# Morf4l1 – Mortality factor 4-like protein 1 in Rattus norvegicus [Q6AYU1]

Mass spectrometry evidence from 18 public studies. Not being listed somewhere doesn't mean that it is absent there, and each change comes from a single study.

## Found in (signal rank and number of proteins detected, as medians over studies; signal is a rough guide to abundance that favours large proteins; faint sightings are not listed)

R28 cells | no. 1000 of 4200 (1 study)
heart primordium | no. 1400 of 7200 (1 study)
INS-1 cells | no. 1700 of 5000 (1 study)
INS-1 832/13 cells | no. 1300 of 3200 (1 study)
primitive heart tube | no. 2100 of 7100 (1 study)
astrocytes | no. 1600 of 3700 (1 study)
thymus | no. 1600 of 3800 (1 study)
cultured neuronal cells | no. 2100 of 6300 (1 study)
PC12 cells | no. 1300 of 1900 (1 study)
RCS cells | no. 2100 of 3400 (1 study)
frontal cortex | no. 3000 of 6700 (1 study)
INS-1E cells | no. 3700 of 10000 (1 study)
lateral septum | no. 2500 of 3800 (1 study)
neurointermediate lobe of pituitary | no. 3800 of 7400 (2 studies, 3300 to 4200)
NR8383 cells | no. 3700 of 6000 (1 study)
heart | no. 4300 of 6700 (1 study)
glomerulus | no. 4200 of 6200 (1 study)
bone marrow mesenchymal stromal cells | no. 5100 of 7300 (1 study)

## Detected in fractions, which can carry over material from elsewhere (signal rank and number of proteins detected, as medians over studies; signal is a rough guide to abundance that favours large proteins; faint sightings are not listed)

INS-1E cells, membranes | no. 1600 of 9300 (1 study)

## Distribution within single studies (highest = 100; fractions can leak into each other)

fractions of INS-1E cells: membranes 100, whole 32, nucleus 30, cytoplasm 9

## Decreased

rat RCS chondrosarcoma cells | Torin1 vs untreated, Fam134a/b/c triple knockout | 1.9x (n=4)
rat RCS chondrosarcoma cells | Torin1 vs untreated, Tex264 knockout | 1.7x (n=4)

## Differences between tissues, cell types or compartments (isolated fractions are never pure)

Rattus norvegicus INS-1E cells | cytoplasm vs total lysate | 4.5x lower (n=3)
Rattus norvegicus INS-1E cells | membrane fraction vs total lysate | 2.5x higher (n=3)